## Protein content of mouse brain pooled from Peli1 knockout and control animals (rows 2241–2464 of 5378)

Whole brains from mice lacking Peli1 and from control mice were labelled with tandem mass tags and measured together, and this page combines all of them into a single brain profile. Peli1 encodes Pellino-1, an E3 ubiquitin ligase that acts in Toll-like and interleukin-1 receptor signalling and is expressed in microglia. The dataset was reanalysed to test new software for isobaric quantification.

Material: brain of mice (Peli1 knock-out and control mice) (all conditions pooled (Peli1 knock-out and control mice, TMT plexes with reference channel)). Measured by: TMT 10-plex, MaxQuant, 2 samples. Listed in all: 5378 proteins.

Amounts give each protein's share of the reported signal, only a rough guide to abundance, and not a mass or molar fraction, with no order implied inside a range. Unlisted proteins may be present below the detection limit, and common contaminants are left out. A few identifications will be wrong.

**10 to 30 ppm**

| gene | protein name |
| --- | --- |
| Aarsd1 | Alanyl-tRNA editing protein Aarsd1 |
| Acan | Aggrecan core protein |
| Acbd6 | Acyl-CoA-binding domain-containing protein 6 |
| Acyp2 | Acylphosphatase-2 |
| Adam11 | Disintegrin and metalloproteinase domain-containing protein 11 |
| Adgrb3 | Adhesion G protein-coupled receptor B3 |
| Agpat4 | 1-acyl-sn-glycerol-3-phosphate acyltransferase delta |
| Akr1b7 | Aldo-keto reductase family 1 member B7 |
| Anxa4 | Annexin A4 |
| Ap3s2 | AP-3 complex subunit sigma-2 |
| Aplp1 | Amyloid beta precursor like protein 1 |
| Arhgap21 | Rho GTPase-activating protein 21 |
| Arhgap5 | Rho GTPase-activating protein 5 |
| Asap2 | Arf-GAP with SH3 domain, ANK repeat and PH domain-containing protein 2 |
| Atat1 | Alpha-tubulin N-acetyltransferase 1 |
| Atp6v1g1 | V-type proton ATPase subunit G 1 |
| Avl9 | Late secretory pathway protein AVL9 homolog |
| Bcl2l13 | Bcl-2-like protein 13 |
| Bet1 | BET1 homolog |
| Bltp3b | Bridge-like lipid transfer protein family member 3B |
| Cacna1a | Voltage-dependent P/Q-type calcium channel subunit alpha-1A |
| Cacna1b | Voltage-dependent N-type calcium channel subunit alpha-1B |
| Cacnb3 | Voltage-dependent L-type calcium channel subunit beta-3 |
| Calcoco1 | Calcium-binding and coiled-coil domain-containing protein 1 |
| Cars1 | Cysteine--tRNA ligase, cytoplasmic |
| Cavin1 | Caveolae-associated protein 1 |
| Ccdc177 | Coiled-coil domain-containing protein 177 |
| Cdc23 | Cell division cycle protein 23 homolog |
| Cdh11 | Cadherin-11 |
| Cdv3 | Protein CDV3 |
| Chid1 | Chitinase domain-containing protein 1 |
| Chl1 | Neural cell adhesion molecule L1-like protein |
| Chmp7 | Charged multivesicular body protein 7 |
| Clpp | ATP-dependent Clp protease proteolytic subunit, mitochondrial |
| Cluh | Clustered mitochondria protein homolog |
| Clvs1 | Clavesin-1 |
| Cmbl | Carboxymethylenebutenolidase homolog |
| Cmtm5 | CKLF-like MARVEL transmembrane domain-containing protein 5 |
| Cope | Coatomer subunit epsilon |
| Cops8 | COP9 signalosome complex subunit 8 |
| Cp | Ceruloplasmin |
| Cpt1a | Carnitine O-palmitoyltransferase 1, liver isoform |
| Crat | Carnitine O-acetyltransferase |
| Crtac1 | Cartilage acidic protein 1 |
| Csnk1a1 | Casein kinase I isoform alpha |
| Csnk1e | Casein kinase I isoform epsilon |
| Ctps1 | CTP synthase 1 |
| Czib | CXXC motif containing zinc binding protein |
| Dag1 | Dystroglycan 1 |
| Dctn5 | Dynactin subunit 5 |
| Ddx19a | ATP-dependent RNA helicase DDX19A |
| Dhodh | Dihydroorotate dehydrogenase (quinone), mitochondrial |
| Dhx30 | ATP-dependent RNA helicase DHX30 |
| Diaph1 | Protein diaphanous homolog 1 |
| Dmac2l | ATP synthase subunit s, mitochondrial |
| Dnajb11 | DnaJ homolog subfamily B member 11 |
| Dnajb6 | DnaJ homolog subfamily B member 6 |
| Dnajc7 | DnaJ homolog subfamily C member 7 |
| Dpm1 | Dolichol-phosphate mannosyltransferase subunit 1 |
| Drg1 | Developmentally-regulated GTP-binding protein 1 |
| Eif1ax/Eif1a | Eukaryotic translation initiation factor 1A, X-chromosomal |
| Eif3h | Eukaryotic translation initiation factor 3 subunit H |
| Eif4e | Eukaryotic translation initiation factor 4E |
| Elavl3 | ELAV-like protein 3 |
| Elmo1 | Engulfment and cell motility protein 1 |
| Eloc | Elongin-C |
| Elp1 | Elongator complex protein 1 |
| Enah | Protein enabled homolog |
| Ergic1 | Endoplasmic reticulum-Golgi intermediate compartment protein 1 |
| Esyt2 | Extended synaptotagmin-2 |
| Evl | Ena/VASP-like protein |
| Exoc6b | Exocyst complex component 6B |
| Fmn2 | Formin-2 |
| Fnta | Protein farnesyltransferase/geranylgeranyltransferase type-1 subunit alpha |
| Frrs1l | DOMON domain-containing protein FRRS1L |
| Ftl1 | Ferritin light chain 1 |
| Fxr1 | RNA-binding protein FXR1 |
| Gabrb3 | Gamma-aminobutyric acid receptor subunit beta-3 |
| Gba2 | Non-lysosomal glucosylceramidase |
| Ggps1 | Geranylgeranyl pyrophosphate synthase |
| Gjb6 | Gap junction beta-6 protein |
| Gmds | GDP-mannose 4,6 dehydratase |
| Gnpda2 | Glucosamine-6-phosphate deaminase 2 |
| Grm7 | Metabotropic glutamate receptor 7 |
| H1-5 | Histone H1.5 |
| Hdac2 | Histone deacetylase 2 |
| Hecw2 | E3 ubiquitin-protein ligase HECW2 |
| Hmgcs1 | Hydroxymethylglutaryl-CoA synthase, cytoplasmic |
| Ighg1 | Ig gamma-1 chain C region secreted form |
| Ighm | Immunoglobulin heavy constant mu |
| Ildr2 | Immunoglobulin-like domain-containing receptor 2 |
| Ipo4 | Importin-4 |
| Iqgap1 | Ras GTPase-activating-like protein IQGAP1 |
| Itm2c | Integral membrane protein 2C |
| Kcnj10 | ATP-sensitive inward rectifier potassium channel 10 |
| Khdrbs3 | KH domain-containing, RNA-binding, signal transduction-associated protein 3 |
| Kpna4 | Importin subunit alpha-3 |
| Kras | GTPase KRas |
| Ksr1 | Kinase suppressor of Ras 1 |
| L2hgdh | L-2-hydroxyglutarate dehydrogenase, mitochondrial |
| Lama5 | Laminin subunit alpha-5 |
| Larp1 | La-related protein 1 |
| Lars2 | Probable leucine--tRNA ligase, mitochondrial |
| Lin7c | Protein lin-7 homolog C |
| Lman2 | Vesicular integral-membrane protein VIP36 |
| Lyrm4 | LYR motif-containing protein 4 |
| Lztfl1 | Leucine zipper transcription factor-like protein 1 |
| Magi1 | Membrane-associated guanylate kinase, WW and PDZ domain-containing protein 1 |
| Maip1 | m-AAA protease-interacting protein 1, mitochondrial |
| Map6d1 | MAP6 domain-containing protein 1 |
| Map7d1 | MAP7 domain-containing protein 1 |
| Mapk8ip3 | C-Jun-amino-terminal kinase-interacting protein 3 |
| Mark1 | Serine/threonine-protein kinase MARK1 |
| Micu1 | Calcium uptake protein 1, mitochondrial |
| Mien1 | Migration and invasion enhancer 1 |
| Mtatp6 | ATP synthase F(0) complex subunit a |
| Mtfp1 | Mitochondrial fission process protein 1 |
| Mtfr1l | Mitochondrial fission regulator 1-like |
| Mtmr9 | Myotubularin-related protein 9 |
| Mug1/Mug2 | Murinoglobulin-1 |
| Myo1b | Unconventional myosin-Ib |
| Naa25 | N-alpha-acetyltransferase 25, NatB auxiliary subunit |
| Nagk | N-acetyl-D-glucosamine kinase |
| Ncln | BOS complex subunit NCLN |
| Ncstn | Nicastrin |
| Ndufaf1 | Complex I intermediate-associated protein 30, mitochondrial |
| Ndufaf2 | NADH dehydrogenase [ubiquinone] 1 alpha subcomplex assembly factor 2 |
| Ndufaf4 | NADH dehydrogenase [ubiquinone] 1 alpha subcomplex assembly factor 4 |
| Necab1 | N-terminal EF-hand calcium-binding protein 1 |
| Neo1 | Neogenin |
| Nop58 | Nucleolar protein 58 |
| Nos1 | Nitric oxide synthase 1 |
| Nrdc | Nardilysin |
| Nrxn2 | Neurexin-2 |
| Nt5c2 | Cytosolic purine 5'-nucleotidase |
| Pacsin3 | Protein kinase C and casein kinase II substrate protein 3 |
| Pam | Peptidyl-glycine alpha-amidating monooxygenase |
| Pcyox1l | Prenylcysteine oxidase 1-like |
| Pdk1 | [Pyruvate dehydrogenase (acetyl-transferring)] kinase isozyme 1, mitochondrial |
| Pdp1 | [Pyruvate dehydrogenase [acetyl-transferring]]-phosphatase 1, mitochondrial |
| Pdpr | Pyruvate dehydrogenase phosphatase regulatory subunit, mitochondrial |
| Pex19 | Peroxisomal biogenesis factor 19 |
| Phldb1 | Pleckstrin homology-like domain family B member 1 |
| Pi4k2a | Phosphatidylinositol 4-kinase type 2-alpha |
| Pick1 | PRKCA-binding protein |
| Pithd1 | PITH domain-containing protein 1 |
| Plcd1 | 1-phosphatidylinositol 4,5-bisphosphate phosphodiesterase delta-1 |
| Plcg1 | 1-phosphatidylinositol 4,5-bisphosphate phosphodiesterase gamma-1 |
| Plxna2 | Plexin-A2 |
| Plxnc1 | Plexin-C1 |
| Prpsap1 | Phosphoribosyl pyrophosphate synthase-associated protein 1 |
| Q91V76 | Ester hydrolase C11orf54 homolog |
| Qars1 | Glutamine--tRNA ligase |
| Rab15 | Ras-related protein Rab-15 |
| Ralgapb | Ral GTPase-activating protein subunit beta |
| Rbm39 | RNA-binding protein 39 |
| Reep5 | Receptor expression-enhancing protein 5 |
| Ric8a | Chaperone Ric-8A |
| Rnf214 | RING finger protein 214 |
| Robo2 | Roundabout homolog 2 |
| Rpl29 | Large ribosomal subunit protein eL29 |
| Rpl36 | Large ribosomal subunit protein eL36 |
| Rptor | Regulatory-associated protein of mTOR |
| Rtn4ip1 | NAD(P)H oxidoreductase RTN4IP1, mitochondrial |
| Sap18 | Histone deacetylase complex subunit SAP18 |
| Sbds | Ribosome maturation protein SBDS |
| Scfd1 | Sec1 family domain-containing protein 1 |
| Scyl2 | SCY1-like protein 2 |
| Sez6l2 | Seizure 6-like protein 2 |
| Sf1 | Splicing factor 1 |
| Sf3a1 | Splicing factor 3A subunit 1 |
| Sf3a3 | Splicing factor 3A subunit 3 |
| Sh3bgrl | Adapter Sh3bgrl |
| Shisa7 | Protein shisa-7 |
| Skic8 | Superkiller complex protein 8 |
| Slc23a2 | Solute carrier family 23 member 2 |
| Slc25a20 | Mitochondrial carnitine/acylcarnitine carrier protein |
| Slc4a8 | Electroneutral sodium bicarbonate exchanger 1 |
| Slc6a7 | Sodium-dependent proline transporter |
| Slc9a1 | Sodium/hydrogen exchanger 1 |
| Slmap | Sarcolemmal membrane-associated protein |
| Snrpa1 | U2 small nuclear ribonucleoprotein A' |
| Snx30 | Sorting nexin-30 |
| Sord | Sorbitol dehydrogenase |
| Sorl1 | Sortilin-related receptor |
| Ssr4 | Translocon-associated protein subunit delta |
| Stard10 | START domain-containing protein 10 |
| Stim1 | Stromal interaction molecule 1 |
| Strip1 | Striatin-interacting protein 1 |
| Strn3 | Striatin-3 |
| Surf4 | Surfeit locus protein 4 |
| Syap1 | Synapse-associated protein 1 |
| Tagln2 | Transgelin-2 |
| Tbc1d17 | TBC1 domain family member 17 |
| Tbc1d9b | TBC1 domain family member 9B |
| Tenm4 | Teneurin-4 |
| Tgm2 | Protein-glutamine gamma-glutamyltransferase 2 |
| Thumpd1 | THUMP domain-containing protein 1 |
| Timm29 | Mitochondrial import inner membrane translocase subunit Tim29 |
| Tm9sf2 | Transmembrane 9 superfamily member 2 |
| Tmem121b | Transmembrane protein 121B |
| Tnik | Traf2 and NCK-interacting protein kinase |
| Tomm40l | Mitochondrial import receptor subunit TOM40B |
| Trim23 | E3 ubiquitin-protein ligase TRIM23 |
| Trim46 | Tripartite motif-containing protein 46 |
| Trpv2 | Transient receptor potential cation channel subfamily V member 2 |
| Tsnax | Translin-associated protein X |
| Ttc9 | Tetratricopeptide repeat protein 9A |
| Tubg1 | Tubulin gamma-1 chain |
| Tusc2 | Tumor suppressor candidate 2 |
| U2af1 | Splicing factor U2AF 35 kDa subunit |
| Ubap2l | Ubiquitin-associated protein 2-like |
| Ube2z | Ubiquitin-conjugating enzyme E2 Z |
| Ube3c | Ubiquitin-protein ligase E3C |
| Ubqln1 | Ubiquilin-1 |
| Uqcc1 | Ubiquinol-cytochrome c reductase complex assembly factor 1 |
| Usp24 | Ubiquitin carboxyl-terminal hydrolase 24 |
| Vamp1 | Vesicle-associated membrane protein 1 |
| Vps25 | Vacuolar protein-sorting-associated protein 25 |
| Vti1b | Vesicle transport through interaction with t-SNAREs homolog 1B |
| Vwa8 | von Willebrand factor A domain-containing protein 8 |
| Wdr54 | WD repeat-containing protein 54 |
| Wdr82 | WD repeat-containing protein 82 |
| Zc3h4 | Zinc finger CCCH domain-containing protein 4 |